Gallus gallus KCTD1 (BTB domain-containing protein)

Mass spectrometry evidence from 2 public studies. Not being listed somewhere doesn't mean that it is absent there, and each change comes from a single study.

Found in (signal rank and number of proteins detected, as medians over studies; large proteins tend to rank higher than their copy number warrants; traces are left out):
chondrogenic micromass culture | rank 1900 of 5900 (1 study)
brain | rank 3700 of 6300 (1 study)

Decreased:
chondrogenic micromass cultures from chicken embryonic limb bud chondroprogenitor cells; day 6 vs day 1 of chondrogenic culture: 1.8-fold (n=3)